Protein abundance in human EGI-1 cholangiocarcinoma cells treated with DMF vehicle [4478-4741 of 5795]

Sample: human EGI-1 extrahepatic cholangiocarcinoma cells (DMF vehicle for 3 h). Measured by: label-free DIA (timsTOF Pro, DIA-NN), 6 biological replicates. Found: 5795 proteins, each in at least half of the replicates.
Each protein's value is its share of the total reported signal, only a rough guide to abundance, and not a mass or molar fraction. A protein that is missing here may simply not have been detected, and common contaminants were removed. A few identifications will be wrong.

| gene | protein id | name | abundance (ppm) |
| --- | --- | --- | --- |
| BUB1 | O43683 | Mitotic checkpoint serine/threonine-protein kinase BUB1 | 25 |
| RAPGEF6 | Q8TEU7 | Rap guanine nucleotide exchange factor 6 | 25 |
| APBB2 | Q92870 | Amyloid beta precursor protein binding family B member 2 | 25 |
| TRIT1 | Q9H3H1 | tRNA dimethylallyltransferase | 25 |
| VPS53 | Q5VIR6 | Vacuolar protein sorting-associated protein 53 homolog | 25 |
| UBR5 | O95071 | E3 ubiquitin-protein ligase UBR5 | 25 |
| MICALL1 | Q8N3F8 | MICAL-like protein 1 | 25 |
| POGLUT3 | Q7Z4H8 | Protein O-glucosyltransferase 3 | 25 |
| SOWAHC | Q53LP3 | Ankyrin repeat domain-containing protein SOWAHC | 25 |
| LGALSL | Q3ZCW2 | Galectin-related protein | 25 |
| DDX55 | Q8NHQ9 | ATP-dependent RNA helicase DDX55 | 25 |
| TRAPPC2L | Q9UL33 | Trafficking protein particle complex subunit 2-like protein | 25 |
| CETN2 | P41208 | Centrin-2 | 25 |
| TRAPPC11 | Q7Z392 | Trafficking protein particle complex subunit 11 | 25 |
| UBP1 | Q9NZI7 | Upstream-binding protein 1 | 25 |
| ERCC2 | P18074 | General transcription and DNA repair factor IIH helicase subunit XPD | 25 |
| MB21D2 | Q8IYB1 | Nucleotidyltransferase MB21D2 | 25 |
| SLC4A2 | P04920 | Anion exchange protein 2 | 25 |
| TDP1 | Q9NUW8 | Tyrosyl-DNA phosphodiesterase 1 | 25 |
| FBXW11 | Q9UKB1 | F-box/WD repeat-containing protein 11 | 25 |
| CD82 | P27701 | CD82 antigen | 25 |
| PPOX | P50336 | Protoporphyrinogen oxidase | 25 |
| PANK2 | Q9BZ23 | Pantothenate kinase 2, mitochondrial | 25 |
| CARD6 | Q9BX69 | Caspase recruitment domain-containing protein 6 | 25 |
| PLAT | P00750 | Tissue-type plasminogen activator | 25 |
| ZFYVE19 | Q96K21 | Abscission/NoCut checkpoint regulator | 25 |
| CDCA7L | Q96GN5 | Cell division cycle-associated 7-like protein | 25 |
| IER5 | Q5VY09 | Immediate early response gene 5 protein | 25 |
| NPRL3 | Q12980 | GATOR1 complex protein NPRL3 | 25 |
| ZC3H13 | Q5T200 | Zinc finger CCCH domain-containing protein 13 | 25 |
| CCDC59 | Q9P031 | Thyroid transcription factor 1-associated protein 26 | 25 |
| NUFIP1 | Q9UHK0 | FMR1-interacting protein NUFIP1 | 25 |
| NUB1 | Q9Y5A7 | NEDD8 ultimate buster 1 | 25 |
| USP11 | P51784 | Ubiquitin carboxyl-terminal hydrolase 11 | 25 |
| NSD3 | Q9BZ95 | Histone-lysine N-methyltransferase NSD3 | 25 |
| CNNM3 | Q8NE01 | Metal transporter CNNM3 | 25 |
| XRN1 | Q8IZH2 | 5'-3' exoribonuclease 1 | 25 |
| NEMF | O60524 | Ribosome quality control complex subunit NEMF | 25 |
| VPS13C | Q709C8 | Intermembrane lipid transfer protein VPS13C | 25 |
| SNX8 | Q9Y5X2 | Sorting nexin-8 | 25 |
| POLR3G | O15318 | DNA-directed RNA polymerase III subunit RPC7 | 25 |
| RPS6KA3 | P51812 | Ribosomal protein S6 kinase alpha-3 | 25 |
| NMT2 | O60551 | Glycylpeptide N-tetradecanoyltransferase 2 | 25 |
| METTL26 | Q96S19 | Methyltransferase-like 26 | 25 |
| TJAP1 | Q5JTD0 | Tight junction-associated protein 1 | 25 |
| RAB43 | Q86YS6 | Ras-related protein Rab-43 | 25 |
| BAD | Q92934 | Bcl2-associated agonist of cell death | 25 |
| SECTM1 | Q8WVN6 | Secreted and transmembrane protein 1 | 25 |
| NCOA4 | Q13772 | Nuclear receptor coactivator 4 | 25 |
| INTS6 | Q9UL03 | Integrator complex subunit 6 | 25 |
| NEPRO | Q6NW34 | Nucleolus and neural progenitor protein | 25 |
| BTN2A1 | Q7KYR7 | Butyrophilin subfamily 2 member A1 | 25 |
| MRPS5 | P82675 | Small ribosomal subunit protein uS5m | 25 |
| FEZ2 | Q9UHY8 | Fasciculation and elongation protein zeta-2 | 25 |
| ZC3H4 | Q9UPT8 | Zinc finger CCCH domain-containing protein 4 | 25 |
| ALDH4A1 | P30038 | Delta-1-pyrroline-5-carboxylate dehydrogenase, mitochondrial | 25 |
| CLCN3 | P51790 | H(+)/Cl(-) exchange transporter 3 | 24 |
| NFRKB | Q6P4R8 | Nuclear factor related to kappa-B-binding protein | 24 |
| FIS1 | Q9Y3D6 | Mitochondrial fission 1 protein | 24 |
| TRRAP | Q9Y4A5 | Transformation/transcription domain-associated protein | 24 |
| RPRD2 | Q5VT52 | Regulation of nuclear pre-mRNA domain-containing protein 2 | 24 |
| TSPYL1 | Q9H0U9 | Testis-specific Y-encoded-like protein 1 | 24 |
| GABARAPL2 | P60520 | Gamma-aminobutyric acid receptor-associated protein-like 2 | 24 |
| SEC62 | Q99442 | Translocation protein SEC62 | 24 |
| CASC3 | O15234 | Protein CASC3 | 24 |
| LRCH4 | O75427 | Leucine-rich repeat and calponin homology domain-containing protein 4 | 24 |
| ETS1 | P14921 | Protein C-ets-1 | 24 |
| JUN | P05412 | Transcription factor Jun | 24 |
| GULP1 | Q9UBP9 | PTB domain-containing engulfment adapter protein 1 | 24 |
| PSMG4 | Q5JS54 | Proteasome assembly chaperone 4 | 24 |
| TMEM263 | Q8WUH6 | Transmembrane protein 263 | 24 |
| TOR1B | O14657 | Torsin-1B | 24 |
| POGZ | Q7Z3K3 | Pogo transposable element with ZNF domain | 24 |
| ARSA | P15289 | Arylsulfatase A | 24 |
| PTPRF | P10586 | Receptor-type tyrosine-protein phosphatase F | 24 |
| PPP2R3A | Q06190 | Serine/threonine-protein phosphatase 2A regulatory subunit B'' subunit alpha | 24 |
| NOMO2 | Q5JPE7 | BOS complex subunit NOMO2 | 24 |
| ADGB | Q8N7X0 | Androglobin | 24 |
| LRCH3 | Q96II8 | DISP complex protein LRCH3 | 24 |
| ERLEC1 | Q96DZ1 | Endoplasmic reticulum lectin 1 | 24 |
| POM121C | A8CG34 | Nuclear envelope pore membrane protein POM 121C | 24 |
| REEP4 | Q9H6H4 | Receptor expression-enhancing protein 4 | 24 |
| ECT2 | Q9H8V3 | Protein ECT2 | 24 |
| RNF2 | Q99496 | E3 ubiquitin-protein ligase RING2 | 24 |
| CDK5RAP1 | Q96SZ6 | Mitochondrial tRNA methylthiotransferase CDK5RAP1 | 24 |
| SMARCAD1 | Q9H4L7 | SWI/SNF-related matrix-associated actin-dependent regulator of chromatin subfamily A containing DEAD/H box 1 | 24 |
| TAF4 | O00268 | Transcription initiation factor TFIID subunit 4 | 24 |
| DMXL1 | Q9Y485 | DmX-like protein 1 | 24 |
| DSC2 | Q02487 | Desmocollin-2 | 24 |
| WDR73 | Q6P4I2 | Integrator complex assembly factor WDR73 | 24 |
| KDM5C | P41229 | Lysine-specific demethylase 5C | 24 |
| FAHD1 | Q6P587 | Oxaloacetate tautomerase FAHD1, mitochondrial | 24 |
| PRXL2C | Q7RTV5 | Peroxiredoxin-like 2C | 24 |
| STX6 | O43752 | Syntaxin-6 | 24 |
| KDM1B | Q8NB78 | Lysine-specific histone demethylase 2 | 24 |
| PYROXD1 | Q8WU10 | Pyridine nucleotide-disulfide oxidoreductase domain-containing protein 1 | 24 |
| RAD1 | O60671 | Cell cycle checkpoint protein RAD1 | 24 |
| ARAP3 | Q8WWN8 | Arf-GAP with Rho-GAP domain, ANK repeat and PH domain-containing protein 3 | 24 |
| NEDD4 | P46934 | E3 ubiquitin-protein ligase NEDD4 | 24 |
| CEP131 | Q9UPN4 | Centrosomal protein of 131 kDa | 24 |
| RBM15B | Q8NDT2 | Putative RNA-binding protein 15B | 24 |
| SAMD9 | Q5K651 | Sterile alpha motif domain-containing protein 9 | 24 |
| FNBP4 | Q8N3X1 | Formin-binding protein 4 | 24 |
| MORF4L2 | Q15014 | Mortality factor 4-like protein 2 | 24 |
| MPZL2 | O60487 | Myelin protein zero-like protein 2 | 24 |
| WDR48 | Q8TAF3 | WD repeat-containing protein 48 | 24 |
| LIN7C | Q9NUP9 | Protein lin-7 homolog C | 24 |
| EXT2 | Q93063 | Exostosin-2 | 24 |
| ANKLE2 | Q86XL3 | Ankyrin repeat and LEM domain-containing protein 2 | 24 |
| GCSH | P23434 | Glycine cleavage system H protein, mitochondrial | 24 |
| RMND1 | Q9NWS8 | Required for meiotic nuclear division protein 1 homolog | 24 |
| SLC33A1 | O00400 | Acetyl-coenzyme A transporter 1 | 24 |
| HMG20A | Q9NP66 | High mobility group protein 20A | 24 |
| ABCB7 | O75027 | Iron-sulfur clusters transporter ABCB7, mitochondrial | 24 |
| RNF170 | Q96K19 | E3 ubiquitin-protein ligase RNF170 | 24 |
| MINDY3 | Q9H8M7 | Ubiquitin carboxyl-terminal hydrolase MINDY-3 | 24 |
| MICU1 | Q9BPX6 | Calcium uptake protein 1, mitochondrial | 24 |
| EPB41 | P11171 | Protein 4.1 | 24 |
| SIN3A | Q96ST3 | Paired amphipathic helix protein Sin3a | 24 |
| EFCAB14 | O75071 | EF-hand calcium-binding domain-containing protein 14 | 24 |
| NKRF | O15226 | NF-kappa-B-repressing factor | 24 |
| HOMER3 | Q9NSC5 | Homer protein homolog 3 | 24 |
| CUL7 | Q14999 | Cullin-7 | 24 |
| RWDD1 | Q9H446 | RWD domain-containing protein 1 | 24 |
| GALNT14 | Q96FL9 | Polypeptide N-acetylgalactosaminyltransferase 14 | 24 |
| RIOK2 | Q9BVS4 | Serine/threonine-protein kinase RIO2 | 24 |
| HAUS1 | Q96CS2 | HAUS augmin-like complex subunit 1 | 23 |
| BPTF | Q12830 | Nucleosome-remodeling factor subunit BPTF | 23 |
| IFRD2 | Q12894 | Interferon-related developmental regulator 2 | 23 |
| COMMD4 | Q9H0A8 | COMM domain-containing protein 4 | 23 |
| UAP1L1 | Q3KQV9 | UDP-N-acetylhexosamine pyrophosphorylase-like protein 1 | 23 |
| KNOP1 | Q1ED39 | Lysine-rich nucleolar protein 1 | 23 |
| ORC3 | Q9UBD5 | Origin recognition complex subunit 3 | 23 |
| TGFBRAP1 | Q8WUH2 | Transforming growth factor-beta receptor-associated protein 1 | 23 |
| MELK | Q14680 | Maternal embryonic leucine zipper kinase | 23 |
| PDZD8 | Q8NEN9 | PDZ domain-containing protein 8 | 23 |
| XIAP | P98170 | E3 ubiquitin-protein ligase XIAP | 23 |
| CNOT8 | Q9UFF9 | CCR4-NOT transcription complex subunit 8 | 23 |
| FZD6 | O60353 | Frizzled-6 | 23 |
| TDRD7 | Q8NHU6 | Tudor domain-containing protein 7 | 23 |
| MORC2 | Q9Y6X9 | ATPase MORC2 | 23 |
| DNMBP | Q6XZF7 | Dynamin-binding protein | 23 |
| MTMR1 | Q13613 | Phosphatidylinositol-3-phosphate phosphatase MTMR1 | 23 |
| KIF1C | O43896 | Kinesin-like protein KIF1C | 23 |
| TCF25 | Q9BQ70 | Ribosome quality control complex subunit TCF25 | 23 |
| TDP2 | O95551 | Tyrosyl-DNA phosphodiesterase 2 | 23 |
| LRRC8E | Q6NSJ5 | Volume-regulated anion channel subunit LRRC8E | 23 |
| PHACTR4 | Q8IZ21 | Phosphatase and actin regulator 4 | 23 |
| TXNIP | Q9H3M7 | Thioredoxin-interacting protein | 23 |
| SUGP1 | Q8IWZ8 | SURP and G-patch domain-containing protein 1 | 23 |
| NUDT16L1 | Q9BRJ7 | Tudor-interacting repair regulator protein | 23 |
| MBD2 | Q9UBB5 | Methyl-CpG-binding domain protein 2 | 23 |
| YIF1B | Q5BJH7 | Protein YIF1B | 23 |
| CPNE2 | Q96FN4 | Copine-2 | 23 |
| FKBP11 | Q9NYL4 | Peptidyl-prolyl cis-trans isomerase FKBP11 | 23 |
| PHKG2 | P15735 | Phosphorylase b kinase gamma catalytic chain, liver/testis isoform | 23 |
| CDC42BPG | Q6DT37 | Serine/threonine-protein kinase MRCK gamma | 23 |
| HAUS3 | Q68CZ6 | HAUS augmin-like complex subunit 3 | 23 |
| ATPAF1 | Q5TC12 | ATP synthase mitochondrial F1 complex assembly factor 1 | 23 |
| PEX6 | Q13608 | Peroxisomal ATPase PEX6 | 23 |
| CIB1 | Q99828 | Calcium and integrin-binding protein 1 | 23 |
| KCTD21 | Q4G0X4 | BTB/POZ domain-containing protein KCTD21 | 23 |
| RIDA | P52758 | 2-iminobutanoate/2-iminopropanoate deaminase | 23 |
| FBXL12 | Q9NXK8 | F-box/LRR-repeat protein 12 | 23 |
| ZNFX1 | Q9P2E3 | NFX1-type zinc finger-containing protein 1 | 23 |
| AMPD3 | Q01432 | AMP deaminase 3 | 23 |
| TTI2 | Q6NXR4 | TELO2-interacting protein 2 | 23 |
| MEST | Q5EB52 | Mesoderm-specific transcript homolog protein | 23 |
| EXOC5 | O00471 | Exocyst complex component 5 | 23 |
| RRM2B | Q7LG56 | Ribonucleoside-diphosphate reductase subunit M2 B | 23 |
| MAX | P61244 | Protein max | 23 |
| DCP1A | Q9NPI6 | mRNA-decapping enzyme 1A | 23 |
| MAP1LC3B2/MAP1LC3B | A6NCE7 | Microtubule-associated protein 1 light chain 3 beta 2 | 23 |
| ACOX3 | O15254 | Peroxisomal acyl-coenzyme A oxidase 3 | 23 |
| RBPMS | Q93062 | RNA-binding protein with multiple splicing | 23 |
| PUM2 | Q8TB72 | Pumilio homolog 2 | 23 |
| PDCL | Q13371 | Phosducin-like protein | 23 |
| PKP4 | Q99569 | Plakophilin-4 | 23 |
| NAGLU | P54802 | Alpha-N-acetylglucosaminidase | 23 |
| DNAAF10 | Q96MX6 | Dynein axonemal assembly factor 10 | 23 |
| SLC5A6 | Q9Y289 | Sodium-dependent multivitamin transporter | 23 |
| ATP2B3 | Q16720 | Plasma membrane calcium-transporting ATPase 3 | 23 |
| CNNM4 | Q6P4Q7 | Metal transporter CNNM4 | 23 |
| WBP2 | Q969T9 | WW domain-binding protein 2 | 23 |
| NFXL1 | Q6ZNB6 | NF-X1-type zinc finger protein NFXL1 | 23 |
| STK38L | Q9Y2H1 | Serine/threonine-protein kinase 38-like | 23 |
| N4BP1 | O75113 | NEDD4-binding protein 1 | 23 |
| NUDT12 | Q9BQG2 | NAD-capped RNA hydrolase NUDT12 | 23 |
| SPRY4 | Q9C004 | Protein sprouty homolog 4 | 23 |
| COPRS | Q9NQ92 | Coordinator of PRMT5 and differentiation stimulator | 23 |
| FTL | P02792 | Ferritin light chain | 23 |
| CDR2 | Q01850 | Cerebellar degeneration-related protein 2 | 23 |
| KLHL21 | Q9UJP4 | Kelch-like protein 21 | 23 |
| CAPN7 | Q9Y6W3 | Calpain-7 | 23 |
| ANKRD2 | Q9GZV1 | Ankyrin repeat domain-containing protein 2 | 23 |
| CTU1 | Q7Z7A3 | Cytoplasmic tRNA 2-thiolation protein 1 | 23 |
| KIF3A | Q9Y496 | Kinesin-like protein KIF3A | 23 |
| ATG4B | Q9Y4P1 | Cysteine protease ATG4B | 23 |
| CA13 | Q8N1Q1 | Carbonic anhydrase 13 | 23 |
| EZH2 | Q15910 | Histone-lysine N-methyltransferase EZH2 | 23 |
| SMTN | P53814 | Smoothelin | 23 |
| NXT1 | Q9UKK6 | NTF2-related export protein 1 | 23 |
| MROH6 | A6NGR9 | Maestro heat-like repeat-containing protein family member 6 | 23 |
| PEX3 | P56589 | Peroxisomal biogenesis factor 3 | 23 |
| MALT1 | Q9UDY8 | Mucosa-associated lymphoid tissue lymphoma translocation protein 1 | 23 |
| ARHGAP5 | Q13017 | Rho GTPase-activating protein 5 | 23 |
| UNG | P13051 | Uracil-DNA glycosylase | 23 |
| SMG1 | Q96Q15 | Serine/threonine-protein kinase SMG1 | 22 |
| SRGAP1 | Q7Z6B7 | SLIT-ROBO Rho GTPase-activating protein 1 | 22 |
| KIN | O60870 | DNA/RNA-binding protein KIN17 | 22 |
| NF1 | P21359 | Neurofibromin | 22 |
| UXS1 | Q8NBZ7 | UDP-glucuronic acid decarboxylase 1 | 22 |
| SAC3D1 | A6NKF1 | SAC3 domain-containing protein 1 | 22 |
| LIG4 | P49917 | DNA ligase 4 | 22 |
| CHMP4C | Q96CF2 | Charged multivesicular body protein 4c | 22 |
| LETMD1 | Q6P1Q0 | LETM1 domain-containing protein 1 | 22 |
| PRPF39 | Q86UA1 | Pre-mRNA-processing factor 39 | 22 |
| DNAJC5 | Q9H3Z4 | DnaJ homolog subfamily C member 5 | 22 |
| HID1 | Q8IV36 | Protein HID1 | 22 |
| GUSB | P08236 | Beta-glucuronidase | 22 |
| DAB2 | P98082 | Disabled homolog 2 | 22 |
| HDAC3 | O15379 | Histone deacetylase 3 | 22 |
| POLA1 | P09884 | DNA polymerase alpha catalytic subunit | 22 |
| XRCC3 | O43542 | DNA repair protein XRCC3 | 22 |
| MARS2 | Q96GW9 | Methionine--tRNA ligase, mitochondrial | 22 |
| SMARCD1 | Q96GM5 | SWI/SNF-related matrix-associated actin-dependent regulator of chromatin subfamily D member 1 | 22 |
| CLK2 | P49760 | Dual specificity protein kinase CLK2 | 22 |
| SDHD | O14521 | Succinate dehydrogenase [ubiquinone] cytochrome b small subunit, mitochondrial | 22 |
| THNSL1 | Q8IYQ7 | Threonine synthase-like 1 | 22 |
| FRK | P42685 | Tyrosine-protein kinase FRK | 22 |
| USE1 | Q9NZ43 | Vesicle transport protein USE1 | 22 |
| RBBP9 | O75884 | Serine hydrolase RBBP9 | 22 |
| RNASEH2B | Q5TBB1 | Ribonuclease H2 subunit B | 22 |
| VILL | O15195 | Villin-like protein | 22 |
| MACO1 | Q8N5G2 | Macoilin | 22 |
| MEF2D | Q14814 | Myocyte-specific enhancer factor 2D | 22 |
| ST3GAL4 | Q11206 | CMP-N-acetylneuraminate-beta-galactosamide-alpha-2,3-sialyltransferase 4 | 22 |
| SREK1 | Q8WXA9 | Splicing regulatory glutamine/lysine-rich protein 1 | 22 |
| OSGEP | Q9NPF4 | tRNA N6-adenosine threonylcarbamoyltransferase | 22 |
| POFUT2 | Q9Y2G5 | GDP-fucose protein O-fucosyltransferase 2 | 22 |
| SNX18 | Q96RF0 | Sorting nexin-18 | 22 |
| GUF1 | Q8N442 | Translation factor GUF1, mitochondrial | 22 |
| PRSS8 | Q16651 | Prostasin | 22 |
| ZDHHC20 | Q5W0Z9 | Palmitoyltransferase ZDHHC20 | 22 |
| HAUS7 | Q99871 | HAUS augmin-like complex subunit 7 | 22 |
| AMMECR1 | Q9Y4X0 | Nuclear protein AMMECR1 | 22 |
| CCNT1 | O60563 | Cyclin-T1 | 22 |
| OARD1 | Q9Y530 | ADP-ribose glycohydrolase OARD1 | 22 |
| BRD3 | Q15059 | Bromodomain-containing protein 3 | 22 |
| RPUSD2 | Q8IZ73 | Pseudouridylate synthase RPUSD2 | 22 |
| MAP2K7 | O14733 | Dual specificity mitogen-activated protein kinase kinase 7 | 22 |
| PIR | O00625 | Pirin | 22 |
| CHD8 | Q9HCK8 | Chromodomain-helicase-DNA-binding protein 8 | 22 |
| ARIH2 | O95376 | E3 ubiquitin-protein ligase ARIH2 | 22 |
| GINS1 | Q14691 | DNA replication complex GINS protein PSF1 | 22 |
| VMA12 | Q8N511 | Vacuolar ATPase assembly protein VMA12 | 22 |
| FAM32A | Q9Y421 | Protein FAM32A | 22 |
| FAM169A | Q9Y6X4 | Soluble lamin-associated protein of 75 kDa | 22 |
| ANKRD13A | Q8IZ07 | Ankyrin repeat domain-containing protein 13A | 22 |
| GPN1 | Q9HCN4 | GPN-loop GTPase 1 | 22 |
| SH2D3A | Q9BRG2 | SH2 domain-containing protein 3A | 22 |
| RUSF1 | Q96GQ5 | RUS family member 1 | 22 |
| MYO9B | Q13459 | Unconventional myosin-IXb | 22 |
| NT5DC2 | Q9H857 | 5'-nucleotidase domain-containing protein 2 | 22 |